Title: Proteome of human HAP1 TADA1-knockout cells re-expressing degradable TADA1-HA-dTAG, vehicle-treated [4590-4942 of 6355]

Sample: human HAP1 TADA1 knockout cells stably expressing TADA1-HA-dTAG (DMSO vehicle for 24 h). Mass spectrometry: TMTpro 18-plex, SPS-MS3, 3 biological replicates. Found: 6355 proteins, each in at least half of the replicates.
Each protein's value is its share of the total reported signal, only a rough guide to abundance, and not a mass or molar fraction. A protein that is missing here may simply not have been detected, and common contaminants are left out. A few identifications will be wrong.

rank,symbol,protein id,protein,share (ppm)
4590,NPEPL1,Q8NDH3,Probable aminopeptidase NPEPL1,26
4591,MECP2,P51608,Methyl-CpG-binding protein 2,26
4592,TPPP,O94811,Tubulin polymerization-promoting protein,26
4593,FBXW9,Q5XUX1,F-box/WD repeat-containing protein 9,26
4594,STX3,Q13277,Syntaxin-3,26
4595,XYLB,O75191,Xylulose kinase,26
4596,VPS8,Q8N3P4,Vacuolar protein sorting-associated protein 8 homolog,26
4597,C18orf21,Q32NC0,UPF0711 protein C18orf21,26
4598,BEND3,Q5T5X7,BEN domain-containing protein 3,26
4599,GEMIN6,Q8WXD5,Gem-associated protein 6,26
4600,ZCCHC17,Q9NP64,Zinc finger CCHC domain-containing protein 17,26
4601,DNAJC5,Q9H3Z4,DnaJ homolog subfamily C member 5,26
4602,CENPK,Q9BS16,Centromere protein K,26
4603,ZKSCAN8,Q15776,Zinc finger protein with KRAB and SCAN domains 8,26
4604,RBPMS,Q93062,RNA-binding protein with multiple splicing,26
4605,DLX5,P56178,Homeobox protein DLX-5,26
4606,NDUFS7,O75251,"NADH dehydrogenase [ubiquinone] iron-sulfur protein 7, mitochondrial",26
4607,LIN7A,O14910,Protein lin-7 homolog A,26
4608,DYM,Q7RTS9,Dymeclin,26
4609,SLC25A16,P16260,Solute carrier family 25 member 16,26
4610,IBTK,Q9P2D0,Inhibitor of Bruton tyrosine kinase,26
4611,FUCA1,P04066,Tissue alpha-L-fucosidase,26
4612,LNPEP,Q9UIQ6,Leucyl-cystinyl aminopeptidase,26
4613,PRNP,P04156,Major prion protein,26
4614,UVRAG,Q9P2Y5,UV radiation resistance-associated gene protein,26
4615,CEP135,Q66GS9,Centrosomal protein of 135 kDa,26
4616,NF2,P35240,Merlin,26
4617,L3MBTL3,Q96JM7,Lethal(3)malignant brain tumor-like protein 3,26
4618,EBP,Q15125,"3-beta-hydroxysteroid-Delta(8),Delta(7)-isomerase",26
4619,OVCA2,Q8WZ82,Esterase OVCA2,26
4620,ZMYM1,Q5SVZ6,Zinc finger MYM-type protein 1,26
4621,MEAF6,Q9HAF1,Chromatin modification-related protein MEAF6,26
4622,SDCBP,O00560,Syntenin-1,25
4623,TAX1BP1,Q86VP1,Tax1-binding protein 1,25
4624,MARK1,Q9P0L2,Serine/threonine-protein kinase MARK1,25
4625,MPG,P29372,DNA-3-methyladenine glycosylase,25
4626,CDK13,Q14004,Cyclin-dependent kinase 13,25
4627,TRIM11,Q96F44,E3 ubiquitin-protein ligase TRIM11,25
4628,TAF5,Q15542,Transcription initiation factor TFIID subunit 5,25
4629,ZNF574,Q6ZN55,Zinc finger protein 574,25
4630,CCDC7/ENOX1,Q96M83,Coiled-coil domain-containing protein 7,25
4631,BRSK2,Q8IWQ3,Serine/threonine-protein kinase BRSK2,25
4632,CNTLN,Q9NXG0,Centlein,25
4633,APC,P25054,Adenomatous polyposis coli protein,25
4634,POP7,O75817,Ribonuclease P protein subunit p20,25
4635,QPCTL,Q9NXS2,Glutaminyl-peptide cyclotransferase-like protein,25
4636,AVEN,Q9NQS1,Cell death regulator Aven,25
4637,TERF1,P54274,Telomeric repeat-binding factor 1,25
4638,NDUFA11,Q86Y39,NADH dehydrogenase [ubiquinone] 1 alpha subcomplex subunit 11,25
4639,CHURC1,Q8WUH1,Protein Churchill,25
4640,FAM86B1/FAM86B2/EEF2KMT/…,Q8N7N1,Putative protein N-methyltransferase FAM86B1,25
4641,ERLEC1,Q96DZ1,Endoplasmic reticulum lectin 1,25
4642,TTL,Q8NG68,Tubulin--tyrosine ligase,25
4643,CHDH,Q8NE62,"Choline dehydrogenase, mitochondrial",25
4644,BAK1,Q16611,Bcl-2 homologous antagonist/killer,25
4645,HIC2,Q96JB3,Hypermethylated in cancer 2 protein,25
4646,TSC1,Q92574,Hamartin,25
4647,LRRC42,Q9Y546,Leucine-rich repeat-containing protein 42,25
4648,PRKACB,P22694,cAMP-dependent protein kinase catalytic subunit beta,25
4649,DPH1,Q9BZG8,2-(3-amino-3-carboxypropyl)histidine synthase subunit 1,25
4650,PPP1R9A,Q9ULJ8,Neurabin-1,25
4651,RRAGC,Q9HB90,Ras-related GTP-binding protein C,25
4652,FADD,Q13158,FAS-associated death domain protein,25
4653,WDR55,Q9H6Y2,WD repeat-containing protein 55,25
4654,MFN1,Q8IWA4,Mitofusin-1,25
4655,MAU2,Q9Y6X3,MAU2 chromatid cohesion factor homolog,25
4656,PBX3/PBX4,P40426,Pre-B-cell leukemia transcription factor 3,25
4657,MBLAC2,Q68D91,Acyl-coenzyme A thioesterase MBLAC2,25
4658,CMTM7,Q96FZ5,CKLF-like MARVEL transmembrane domain-containing protein 7,25
4659,ETNK1,Q9HBU6,Ethanolamine kinase 1,25
4660,SMCR8,Q8TEV9,Guanine nucleotide exchange protein SMCR8,25
4661,RTEL1,Q9NZ71,Regulator of telomere elongation helicase 1,25
4662,CERS6,Q6ZMG9,Ceramide synthase 6,25
4663,GATD1,Q8NB37,Glutamine amidotransferase-like class 1 domain-containing protein 1,25
4664,FAM120B,Q96EK7,Constitutive coactivator of peroxisome proliferator-activated receptor gamma,25
4665,NHEJ1,Q9H9Q4,Non-homologous end-joining factor 1,25
4666,CNOT4,O95628,CCR4-NOT transcription complex subunit 4,25
4667,MAP1A,P78559,Microtubule-associated protein 1A,25
4668,MDK,P21741,Midkine,25
4669,MAP4K3,Q8IVH8,Mitogen-activated protein kinase kinase kinase kinase 3,25
4670,MED10,Q9BTT4,Mediator of RNA polymerase II transcription subunit 10,25
4671,PDF,Q9HBH1,"Peptide deformylase, mitochondrial",25
4672,WRN,Q14191,Bifunctional 3'-5' exonuclease/ATP-dependent helicase WRN,25
4673,ESPL1,Q14674,Separin,25
4674,KLHL9/KLHL13,Q9P2J3,Kelch-like protein 9,25
4675,HMGCR,P04035,3-hydroxy-3-methylglutaryl-coenzyme A reductase,24
4676,SETX,Q7Z333,Probable helicase senataxin,24
4677,LAMTOR4,Q0VGL1,Ragulator complex protein LAMTOR4,24
4678,DNMT3B,Q9UBC3,DNA (cytosine-5)-methyltransferase 3B,24
4679,PPCDC,Q96CD2,Phosphopantothenoylcysteine decarboxylase,24
4680,ABCA3,Q99758,Phospholipid-transporting ATPase ABCA3,24
4681,UQCC3,Q6UW78,Ubiquinol-cytochrome-c reductase complex assembly factor 3,24
4682,UFC1,Q9Y3C8,Ubiquitin-fold modifier-conjugating enzyme 1,24
4683,RUSF1,Q96GQ5,RUS family member 1,24
4684,DECR2,Q9NUI1,"Peroxisomal 2,4-dienoyl-CoA reductase [(3E)-enoyl-CoA-producing]",24
4685,UBA52,P62987,Ubiquitin-ribosomal protein eL40 fusion protein,24
4686,SMAP2,Q8WU79,Stromal membrane-associated protein 2,24
4687,LSM3,P62310,U6 snRNA-associated Sm-like protein LSm3,24
4688,OSBPL2,Q9H1P3,Oxysterol-binding protein-related protein 2,24
4689,TRIM21,P19474,E3 ubiquitin-protein ligase TRIM21,24
4690,CAMKV,Q8NCB2,CaM kinase-like vesicle-associated protein,24
4691,PRKACA,P17612,cAMP-dependent protein kinase catalytic subunit alpha,24
4692,CEBPB,P17676,CCAAT/enhancer-binding protein beta,24
4693,WDR54,Q9H977,WD repeat-containing protein 54,24
4694,NUDT8,Q8WV74,Mitochondrial coenzyme A diphosphatase NUDT8,24
4695,DGKE,P52429,Diacylglycerol kinase epsilon,24
4696,AMOTL1,Q8IY63,Angiomotin-like protein 1,24
4697,OSBPL3,Q9H4L5,Oxysterol-binding protein-related protein 3,24
4698,SIRT5,Q9NXA8,"NAD-dependent protein deacylase sirtuin-5, mitochondrial",24
4699,PAPSS2,O95340,Bifunctional 3'-phosphoadenosine 5'-phosphosulfate synthase 2,24
4700,SPRYD7,Q5W111,SPRY domain-containing protein 7,24
4701,GRPEL2,Q8TAA5,"GrpE protein homolog 2, mitochondrial",24
4702,CLCN3/CLCN5,P51790,H(+)/Cl(-) exchange transporter 3,24
4703,OCIAD2,Q56VL3,OCIA domain-containing protein 2,24
4704,NEK1,Q96PY6,Serine/threonine-protein kinase Nek1,24
4705,TSC2,P49815,Tuberin,24
4706,SLC39A10,Q9ULF5,Zinc transporter ZIP10,24
4707,GCA,P28676,Grancalcin,24
4708,GON7,Q9BXV9,EKC/KEOPS complex subunit GON7,24
4709,LIN7C,Q9NUP9,Protein lin-7 homolog C,24
4710,AIFM2,Q9BRQ8,Ferroptosis suppressor protein 1,24
4711,TSSC4,Q9Y5U2,U5 small nuclear ribonucleoprotein TSSC4,24
4712,TTC33,Q6PID6,Tetratricopeptide repeat protein 33,24
4713,DGCR8,Q8WYQ5,Microprocessor complex subunit DGCR8,24
4714,SLC1A3,P43003,Excitatory amino acid transporter 1,24
4715,SCAPER,Q9BY12,S phase cyclin A-associated protein in the endoplasmic reticulum,24
4716,SPCS1,Q9Y6A9,Signal peptidase complex subunit 1,24
4717,MRPL38,Q96DV4,Large ribosomal subunit protein mL38,24
4718,DHX35,Q9H5Z1,Probable ATP-dependent RNA helicase DHX35,24
4719,KDM2B,Q8NHM5,Lysine-specific demethylase 2B,24
4720,RPS6KB1,P23443,Ribosomal protein S6 kinase beta-1,24
4721,SENP2,Q9HC62,Sentrin-specific protease 2,24
4722,RAB6B,Q9NRW1,Ras-related protein Rab-6B,24
4723,NPC1,O15118,NPC intracellular cholesterol transporter 1,24
4724,STX16,O14662,Syntaxin-16,24
4725,LMAN2L,Q9H0V9,VIP36-like protein,24
4726,COQ7,Q99807,"NADPH-dependent 3-demethoxyubiquinone 3-hydroxylase, mitochondrial",24
4727,CUTC,Q9NTM9,Copper homeostasis protein cutC homolog,24
4728,IQCB1,Q15051,IQ calmodulin-binding motif-containing protein 1,24
4729,TMEM38B,Q9NVV0,Trimeric intracellular cation channel type B,23
4730,KIAA1191,Q96A73,Putative monooxygenase p33MONOX,23
4731,NT5C3B,Q969T7,7-methylguanosine phosphate-specific 5'-nucleotidase,23
4732,MEIS2/MEIS1,O14770,Homeobox protein Meis2,23
4733,DDHD2,O94830,Triacylglycerol hydrolase DDHD2,23
4734,MRPL57,Q9BQC6,Large ribosomal subunit protein mL63,23
4735,RCN3,Q96D15,Reticulocalbin-3,23
4736,WBP4,O75554,WW domain-binding protein 4,23
4737,SPATS2,Q86XZ4,Spermatogenesis-associated serine-rich protein 2,23
4738,SLC26A6,Q9BXS9,Solute carrier family 26 member 6,23
4739,OSBPL6,Q9BZF3,Oxysterol-binding protein-related protein 6,23
4740,COMMD6,Q7Z4G1,COMM domain-containing protein 6,23
4741,RCE1,Q9Y256,CAAX prenyl protease 2,23
4742,TCF3,P15923,Transcription factor E2-alpha,23
4743,NOTCH3,Q9UM47,Neurogenic locus notch homolog protein 3,23
4744,ATRIP,Q8WXE1,ATR-interacting protein,23
4745,PRKRIP1,Q9H875,PRKR-interacting protein 1,23
4746,CAMKK2,Q96RR4,Calcium/calmodulin-dependent protein kinase kinase 2,23
4747,TACC1,O75410,Transforming acidic coiled-coil-containing protein 1,23
4748,PLCL2,Q9UPR0,Inactive phospholipase C-like protein 2,23
4749,TBC1D5,Q92609,TBC1 domain family member 5,23
4750,ZDHHC13,Q8IUH4,Palmitoyltransferase ZDHHC13,23
4751,DLG3,Q92796,Disks large homolog 3,23
4752,TLK2,Q86UE8,Serine/threonine-protein kinase tousled-like 2,23
4753,SLC7A6OS,Q96CW6,Probable RNA polymerase II nuclear localization protein SLC7A6OS,23
4754,ATP2B4,P23634,Plasma membrane calcium-transporting ATPase 4,23
4755,SMAD5,Q99717,Mothers against decapentaplegic homolog 5,23
4756,LSM1,O15116,U6 snRNA-associated Sm-like protein LSm1,23
4757,CD81,P60033,CD81 antigen,23
4758,MTF2,Q9Y483,Metal-response element-binding transcription factor 2,23
4759,GK/GK3,P32189,Glycerol kinase,23
4760,CNNM4,Q6P4Q7,Metal transporter CNNM4,23
4761,FAM83H,Q6ZRV2,Protein FAM83H,23
4762,SYNJ2BP,P57105,Synaptojanin-2-binding protein,23
4763,PIP4K2B,P78356,Phosphatidylinositol 5-phosphate 4-kinase type-2 beta,23
4764,NADK,O95544,NAD kinase,23
4765,C5orf24,Q7Z6I8,UPF0461 protein C5orf24,23
4766,SLC12A6,Q9UHW9,Solute carrier family 12 member 6,23
4767,DPP8,Q6V1X1,Dipeptidyl peptidase 8,23
4768,DDX28,Q9NUL7,Probable ATP-dependent RNA helicase DDX28,23
4769,PHF23,Q9BUL5,PHD finger protein 23,23
4770,SCARF2,Q96GP6,Scavenger receptor class F member 2,23
4771,TMED3,Q9Y3Q3,Transmembrane emp24 domain-containing protein 3,23
4772,VPS26C,O14972,Vacuolar protein sorting-associated protein 26C,23
4773,SETD7,Q8WTS6,Histone-lysine N-methyltransferase SETD7,23
4774,UBN2,Q6ZU65,Ubinuclein-2,23
4775,PRR3,P79522,Proline-rich protein 3,22
4776,CAMSAP1,Q5T5Y3,Calmodulin-regulated spectrin-associated protein 1,22
4777,KIF21A,Q7Z4S6,Kinesin-like protein KIF21A,22
4778,RAD54B,Q9Y620,DNA repair and recombination protein RAD54B,22
4779,RRN3,Q9NYV6,RNA polymerase I-specific transcription initiation factor RRN3,22
4780,MT-ATP8,P03928,ATP synthase F(0) complex subunit 8,22
4781,MPV17,P39210,Mitochondrial inner membrane protein Mpv17,22
4782,SMYD2,Q9NRG4,N-lysine methyltransferase SMYD2,22
4783,STARD7,Q9NQZ5,"StAR-related lipid transfer protein 7, mitochondrial",22
4784,NME4,O00746,"Nucleoside diphosphate kinase, mitochondrial",22
4785,CRABP2,P29373,Cellular retinoic acid-binding protein 2,22
4786,SNIP1,Q8TAD8,Smad nuclear-interacting protein 1,22
4787,NDUFB1,O75438,NADH dehydrogenase [ubiquinone] 1 beta subcomplex subunit 1,22
4788,RNF34,Q969K3,E3 ubiquitin-protein ligase RNF34,22
4789,ACYP1,P07311,Acylphosphatase-1,22
4790,GLIPR2,Q9H4G4,Golgi-associated plant pathogenesis-related protein 1,22
4791,ARL6IP1,Q15041,ADP-ribosylation factor-like protein 6-interacting protein 1,22
4792,MTRF1,O75570,"Peptide chain release factor 1, mitochondrial",22
4793,BAZ2B,Q9UIF8,Bromodomain adjacent to zinc finger domain protein 2B,22
4794,NAA16,Q6N069,"N-alpha-acetyltransferase 16, NatA auxiliary subunit",22
4795,SMARCAL1,Q9NZC9,SWI/SNF-related matrix-associated actin-dependent regulator of chromatin subfamily A-like protein 1,22
4796,AFAP1,Q8N556,Actin filament-associated protein 1,22
4797,SGO1,Q5FBB7,Shugoshin 1,22
4798,FHL3,Q13643,Four and a half LIM domains protein 3,22
4799,GOLGA7,Q7Z5G4,Golgin subfamily A member 7,22
4800,ACBD5,Q5T8D3,Acyl-CoA-binding domain-containing protein 5,22
4801,EEF1AKMT2,Q5JPI9,EEF1A lysine methyltransferase 2,22
4802,TOLLIP,Q9H0E2,Toll-interacting protein,22
4803,IGF1R,P08069,Insulin-like growth factor 1 receptor,22
4804,GDAP2,Q9NXN4,Ganglioside-induced differentiation-associated protein 2,22
4805,TOP3B,O95985,DNA topoisomerase 3-beta-1,22
4806,VEZF1,Q14119,Vascular endothelial zinc finger 1,22
4807,RAB4A/RAB4B,P20338,Ras-related protein Rab-4A,22
4808,RNF220,Q5VTB9,E3 ubiquitin-protein ligase RNF220,22
4809,MIS18BP1,Q6P0N0,Mis18-binding protein 1,22
4810,KGD4,P82909,Alpha-ketoglutarate dehydrogenase component 4,22
4811,ZBTB33,Q86T24,Transcriptional regulator Kaiso,22
4812,DMXL2,Q8TDJ6,DmX-like protein 2,22
4813,HLA-C,P10321,"HLA class I histocompatibility antigen, C alpha chain",22
4814,ZNRF2,Q8NHG8,E3 ubiquitin-protein ligase ZNRF2,22
4815,SYN3,O14994,Synapsin-3,22
4816,NFKBIB,Q15653,NF-kappa-B inhibitor beta,22
4817,DTNBP1,Q96EV8,Dysbindin,22
4818,SHPRH,Q149N8,E3 ubiquitin-protein ligase SHPRH,22
4819,NFAT5,O94916,Nuclear factor of activated T-cells 5,22
4820,IMPA2,O14732,Inositol monophosphatase 2,22
4821,EPS8,Q12929,Epidermal growth factor receptor kinase substrate 8,22
4822,PSMC3IP,Q9P2W1,Homologous-pairing protein 2 homolog,21
4823,CDC6,Q99741,Cell division control protein 6 homolog,21
4824,CCDC85C,A6NKD9,Coiled-coil domain-containing protein 85C,21
4825,HSCB,Q8IWL3,Iron-sulfur cluster co-chaperone protein HscB,21
4826,EDEM3,Q9BZQ6,ER degradation-enhancing alpha-mannosidase-like protein 3,21
4827,BCAR1,P56945,Breast cancer anti-estrogen resistance protein 1,21
4828,RAB11FIP2,Q7L804,Rab11 family-interacting protein 2,21
4829,PNKP,Q96T60,Bifunctional polynucleotide phosphatase/kinase,21
4830,FAM20B,O75063,Glycosaminoglycan xylosylkinase,21
4831,RFT1,Q96AA3,Man(5)GlcNAc(2)-PP-dolichol translocation protein RFT1,21
4832,ZGPAT,Q8N5A5,Zinc finger CCCH-type with G patch domain-containing protein,21
4833,DNA2,P51530,DNA replication ATP-dependent helicase/nuclease DNA2,21
4834,ASPM,Q8IZT6,Abnormal spindle-like microcephaly-associated protein,21
4835,MAPK9,P45984,Mitogen-activated protein kinase 9,21
4836,PGK2,P07205,Phosphoglycerate kinase 2,21
4837,UBE2L6,O14933,Ubiquitin/ISG15-conjugating enzyme E2 L6,21
4838,MINDY3,Q9H8M7,Ubiquitin carboxyl-terminal hydrolase MINDY-3,21
4839,RAB28,P51157,Ras-related protein Rab-28,21
4840,RPL26L1,Q9UNX3,Ribosomal protein uL24-like,21
4841,FKBP7,Q9Y680,Peptidyl-prolyl cis-trans isomerase FKBP7,21
4842,MINK1,Q8N4C8,Misshapen-like kinase 1,21
4843,CCS,O14618,Copper chaperone for superoxide dismutase,21
4844,ETHE1,O95571,"Persulfide dioxygenase ETHE1, mitochondrial",21
4845,SMIM20,Q8N5G0,Small integral membrane protein 20,21
4846,CEP192,Q8TEP8,Centrosomal protein of 192 kDa,21
4847,ATG5,Q9H1Y0,Autophagy protein 5,21
4848,ELL,P55199,RNA polymerase II elongation factor ELL,21
4849,ENDOG,Q14249,"Endonuclease G, mitochondrial",21
4850,PPCS,Q9HAB8,Phosphopantothenate--cysteine ligase,21
4851,NDUFB4,O95168,NADH dehydrogenase [ubiquinone] 1 beta subcomplex subunit 4,21
4852,TMEM223,A0PJW6,Transmembrane protein 223,21
4853,PIP4K2A,P48426,Phosphatidylinositol 5-phosphate 4-kinase type-2 alpha,21
4854,TDRKH,Q9Y2W6,Tudor and KH domain-containing protein,21
4855,TIMM9,Q9Y5J7,Mitochondrial import inner membrane translocase subunit Tim9,21
4856,PIGU,Q9H490,GPI-anchor transamidase component PIGU,21
4857,ERCC1,P07992,DNA excision repair protein ERCC-1,21
4858,PSEN1,P49768,Presenilin-1,21
4859,MRPL32,Q9BYC8,Large ribosomal subunit protein bL32m,21
4860,SPIN1/SPIN3,Q9Y657,Spindlin-1,21
4861,TRAPPC2L,Q9UL33,Trafficking protein particle complex subunit 2-like protein,21
4862,RPP25L,Q8N5L8,Ribonuclease P protein subunit p25-like protein,21
4863,RCOR3,Q9P2K3,REST corepressor 3,21
4864,FOXO3,O43524,Forkhead box protein O3,21
4865,MTMR9,Q96QG7,Myotubularin-related protein 9,21
4866,RALGPS2,Q86X27,Ras-specific guanine nucleotide-releasing factor RalGPS2,21
4867,RFX1,P22670,MHC class II regulatory factor RFX1,21
4868,PRMT6,Q96LA8,Protein arginine N-methyltransferase 6,21
4869,IFT57,Q9NWB7,Intraflagellar transport protein 57 homolog,21
4870,CCDC85B,Q15834,Coiled-coil domain-containing protein 85B,21
4871,DTWD2,Q8NBA8,tRNA-uridine aminocarboxypropyltransferase 2,21
4872,ZNF217,O75362,Zinc finger protein 217,21
4873,XRCC3,O43542,DNA repair protein XRCC3,21
4874,MEGF9,Q9H1U4,Multiple epidermal growth factor-like domains protein 9,21
4875,APPL2,Q8NEU8,DCC-interacting protein 13-beta,21
4876,L3MBTL2,Q969R5,Lethal(3)malignant brain tumor-like protein 2,21
4877,TMEM11,P17152,"Transmembrane protein 11, mitochondrial",21
4878,MCCC1,Q96RQ3,"Methylcrotonoyl-CoA carboxylase subunit alpha, mitochondrial",21
4879,CHCHD5,Q9BSY4,Coiled-coil-helix-coiled-coil-helix domain-containing protein 5,21
4880,MZT2A,Q6P582,Mitotic-spindle organizing protein 2A,21
4881,CLTCL1,P53675,Clathrin heavy chain 2,21
4882,IP6K1,Q92551,Inositol hexakisphosphate kinase 1,21
4883,RNF181,Q9P0P0,E3 ubiquitin-protein ligase RNF181,21
4884,PEX6,Q13608,Peroxisomal ATPase PEX6,21
4885,PEX1,O43933,Peroxisomal ATPase PEX1,21
4886,TBC1D2B,Q9UPU7,TBC1 domain family member 2B,21
4887,GPR108,Q9NPR9,Protein GPR108,21
4888,HLA-A,P04439,"HLA class I histocompatibility antigen, A alpha chain",21
4889,ISL2,Q96A47,Insulin gene enhancer protein ISL-2,21
4890,TAF12,Q16514,Transcription initiation factor TFIID subunit 12,21
4891,SEPSECS,Q9HD40,O-phosphoseryl-tRNA(Sec) selenium transferase,21
4892,CENPQ,Q7L2Z9,Centromere protein Q,21
4893,COQ8B,Q96D53,"Atypical kinase COQ8B, mitochondrial",21
4894,TUBB8/TUBB8B,Q3ZCM7,Tubulin beta-8 chain,21
4895,PTTG1/PTTG2/PTTG3P,O95997,Securin,20
4896,SGTB,Q96EQ0,Small glutamine-rich tetratricopeptide repeat-containing protein beta,20
4897,SESN2,P58004,Sestrin-2,20
4898,CROCC,Q5TZA2,Rootletin,20
4899,CDKN3,Q16667,Cyclin-dependent kinase inhibitor 3,20
4900,BID,P55957,BH3-interacting domain death agonist,20
4901,NAA20,P61599,N-alpha-acetyltransferase 20,20
4902,NDUFS6,O75380,"NADH dehydrogenase [ubiquinone] iron-sulfur protein 6, mitochondrial",20
4903,FAM193A,P78312,Protein FAM193A,20
4904,SS18,Q15532,Protein SSXT,20
4905,NUS1,Q96E22,Dehydrodolichyl diphosphate synthase complex subunit NUS1,20
4906,GTF2A2,P52657,Transcription initiation factor IIA subunit 2,20
4907,ANGEL1,Q9UNK9,Protein angel homolog 1,20
4908,MEA1,Q16626,Male-enhanced antigen 1,20
4909,HDDC3,Q8N4P3,"Guanosine-3',5'-bis(diphosphate) 3'-pyrophosphohydrolase MESH1",20
4910,LAMB1,P07942,Laminin subunit beta-1,20
4911,TRAPPC6B,Q86SZ2,Trafficking protein particle complex subunit 6B,20
4912,MCRIP1,C9JLW8,Mapk-regulated corepressor-interacting protein 1,20
4913,MYO9A,B2RTY4,Unconventional myosin-IXa,20
4914,RNF17,Q9BXT8,RING finger protein 17,20
4915,RNF126,Q9BV68,E3 ubiquitin-protein ligase RNF126,20
4916,LMF2,Q9BU23,Lipase maturation factor 2,20
4917,ZFHX3,Q15911,Zinc finger homeobox protein 3,20
4918,CDC42EP4,Q9H3Q1,Cdc42 effector protein 4,20
4919,MAEA,Q7L5Y9,E3 ubiquitin-protein transferase MAEA,20
4920,NR2F6,P10588,Nuclear receptor subfamily 2 group F member 6,20
4921,ANAPC16,Q96DE5,Anaphase-promoting complex subunit 16,20
4922,CHTF8,P0CG13,Chromosome transmission fidelity protein 8 homolog,20
4923,NEK6,Q9HC98,Serine/threonine-protein kinase Nek6,20
4924,NSD1,Q96L73,"Histone-lysine N-methyltransferase, H3 lysine-36 specific",20
4925,SMAD2,Q15796,Mothers against decapentaplegic homolog 2,20
4926,WASHC2C,Q9Y4E1,WASH complex subunit 2C,20
4927,MAP3K2,Q9Y2U5,Mitogen-activated protein kinase kinase kinase 2,20
4928,PDSS2,Q86YH6,All trans-polyprenyl-diphosphate synthase PDSS2,20
4929,GTF2A1,P52655,Transcription initiation factor IIA subunit 1,20
4930,ALG9,Q9H6U8,"Alpha-1,2-mannosyltransferase ALG9",20
4931,BLTP3B,A0JNW5,Bridge-like lipid transfer protein family member 3B,20
4932,CC2D1B,Q5T0F9,Coiled-coil and C2 domain-containing protein 1B,20
4933,RDH10,Q8IZV5,Retinol dehydrogenase 10,20
4934,ARHGAP19,Q14CB8,Rho GTPase-activating protein 19,20
4935,MRPS21,P82921,Small ribosomal subunit protein bS21m,20
4936,UBE2D1/UBE2D4,P51668,Ubiquitin-conjugating enzyme E2 D1,20
4937,SLC37A4,O43826,Glucose-6-phosphate exchanger SLC37A4,20
4938,KMT2B,Q9UMN6,Histone-lysine N-methyltransferase 2B,20
4939,OMA1,Q96E52,"Metalloendopeptidase OMA1, mitochondrial",20
4940,PIEZO1,Q92508,Piezo-type mechanosensitive ion channel component 1,20
4941,AGAP3,Q96P47,"Arf-GAP with GTPase, ANK repeat and PH domain-containing protein 3",20
4942,KRAS,P01116,GTPase KRas,20